## Serinc2 Serine incorporator 2 in Mus musculus

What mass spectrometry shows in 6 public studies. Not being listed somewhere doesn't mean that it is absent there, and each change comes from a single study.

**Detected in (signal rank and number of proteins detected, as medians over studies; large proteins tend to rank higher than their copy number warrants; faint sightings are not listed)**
  intestinal epithelial cells; #4100 of 7300 (1 study)
  intestine; #5500 of 8000 (1 study)
  colon; #6000 of 8800 (1 study)

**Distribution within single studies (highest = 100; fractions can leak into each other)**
  fractions of 4T1 cells: small extracellular vesicles 100, motile vesicles 24, large extracellular vesicles 12, 2800 g pellet 7, down to blebbisomes 6

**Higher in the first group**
  wild-type C. rodentium-attached cells (6 dpi) vs uninfected — EpCAM+ colonic epithelial cells sorted from distal colon of C57BL/6 mice — 1.4-fold (n=3)
  CRM12 C. rodentium-attached cells (6 dpi) vs uninfected — EpCAM+ colonic epithelial cells sorted from distal colon of C57BL/6 mice — 1.4-fold (n=3)

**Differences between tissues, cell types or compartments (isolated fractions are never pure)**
  MoVes vs small EVs — extracellular vesicles from mouse 4T1 breast cancer cells — 3.5-fold lower (n=3)
  MoVes vs large EVs — extracellular vesicles from mouse 4T1 breast cancer cells — 1.8-fold higher (n=3)
  nucleus vs whole cell input — mouse neural stem cells — 2.3-fold higher (n=4)